== Mus musculus Rbm41, RNA-binding protein 41 ==

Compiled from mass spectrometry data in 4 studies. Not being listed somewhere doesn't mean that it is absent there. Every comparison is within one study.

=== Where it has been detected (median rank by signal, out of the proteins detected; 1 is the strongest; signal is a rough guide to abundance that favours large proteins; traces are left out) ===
- IMG microglial cells  no. 5600 of 8300 (1 study)

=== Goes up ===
- TLR9 ligand added vs none, in wild-type B cells stimulated with anti-IgM and anti-CD40 — splenic CD23+ B cells from mice, purified and stimulated in vitro — 1.5x (n=4)
- TLR9 ligand added vs none, in Rock1 knockout B cells stimulated with anti-IgM and anti-CD40 — splenic CD23+ B cells from mice, purified and stimulated in vitro — 1.5x (n=4)

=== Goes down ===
- Compound 27 Elovl1 inhibitor (5 days) vs vehicle — cytoplasmic fraction of bone marrow cells from INR leukemic mice co-cultured with bone marrow endothelial cells — 2.2x (n=3)

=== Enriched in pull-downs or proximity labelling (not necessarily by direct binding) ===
- astrocyte TurboID endfoot pull-down vs tdTomato control pull-down, both LPS-injected — streptavidin pull-downs of biotinylated proteins from isolated cortical blood vessels of adult mice with astrocyte-specific AAV expression — quantified only in TurboID LPS (n=3)